# lhy cca1 double mutant versus wild-type Arabidopsis thaliana rosettes under abrupt light/dark transitions

LHY and CCA1 are redundant morning-phased MYB transcription factors of the Arabidopsis circadian clock, and plants lacking both have severely impaired rhythms. Wild-type Col-0 and lhy cca1 plants were grown under 12 h light/12 h dark with light switched on and off without any twilight. Rosettes were collected at ZT23, just before dawn.

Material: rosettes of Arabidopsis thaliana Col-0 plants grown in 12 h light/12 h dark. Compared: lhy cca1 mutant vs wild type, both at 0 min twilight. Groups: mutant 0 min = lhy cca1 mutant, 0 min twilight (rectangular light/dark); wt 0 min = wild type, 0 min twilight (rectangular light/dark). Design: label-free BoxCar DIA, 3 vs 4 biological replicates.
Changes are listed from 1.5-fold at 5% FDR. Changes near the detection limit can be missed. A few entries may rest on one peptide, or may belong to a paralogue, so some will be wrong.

Of 5421 proteins compared, 3 were higher and 7 lower in “mutant 0 min” than in “wt 0 min”.

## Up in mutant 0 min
Gene name	Protein name	Factor	Same direction in	q
TL20.3	Thylakoid lumenal protein TL20.3, chloroplastic	2.4x	3/3	0.0007
BAM9	Inactive beta-amylase 9	2.2x	3/3	0.04
PPA2	Soluble inorganic pyrophosphatase 2	1.8x	3/3	0.02

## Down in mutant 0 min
Gene	Protein name	Factor	Same direction in	q
KAT1	3-ketoacyl-CoA thiolase 1, peroxisomal	2.9x	3/3	0.04
At1g58270	TRAF-like family protein	1.8x	3/3	0.003
CCD4	Probable carotenoid cleavage dioxygenase 4, chloroplastic	1.8x	3/3	0.04
BGLU23	Beta-glucosidase 23	1.7x	3/3	0.003
BGLU21	Beta-glucosidase 21	1.6x	3/3	0.04
RBG8	Glycine-rich RNA-binding protein 8	1.6x	3/3	0.02
At1g78850	EP1-like glycoprotein 3	1.5x	3/3	0.02

Few proteins differ. Inactive beta-amylase BAM9 and the thylakoid lumen protein TL20.3 are higher in the mutant, while the peroxisomal thiolase KAT1 and the ER-body beta-glucosidases BGLU21 and BGLU23 are lower. Because sampling was at a single time of day, some differences may reflect a shifted timing of daily rhythms in the clock mutant rather than a change in overall level.